# NDUFA6 (NADH dehydrogenase [ubiquinone] 1 alpha subcomplex subunit 6), Gallus gallus

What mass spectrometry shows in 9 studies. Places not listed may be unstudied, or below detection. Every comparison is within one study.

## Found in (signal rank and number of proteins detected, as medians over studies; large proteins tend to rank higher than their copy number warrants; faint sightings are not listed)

chondrogenic micromass culture [rank 850 of 5900 (1 study)]
liver [rank 670 of 3300 (2 studies, 470 to 870)]
breast muscle [rank 690 of 1300 (1 study)]
brain [rank 1700 of 6300 (1 study)]
DT40 cells [rank 1800 of 6100 (1 study)]
midbrain [rank 2500 of 5800 (1 study)]

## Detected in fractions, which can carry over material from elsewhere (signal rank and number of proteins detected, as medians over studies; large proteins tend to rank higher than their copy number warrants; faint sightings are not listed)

pectoralis major muscle, sarcoplasmic reticulum [rank 460 of 1700 (1 study)]

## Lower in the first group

chondrogenic micromass cultures from chicken embryonic limb bud chondroprogenitor cells | day 15 vs day 1 of chondrogenic culture | 2.3× (n=3)

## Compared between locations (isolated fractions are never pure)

Gallus gallus embryo cells | migrasomes (trypsin) vs cell body | 2.7× higher (n=2)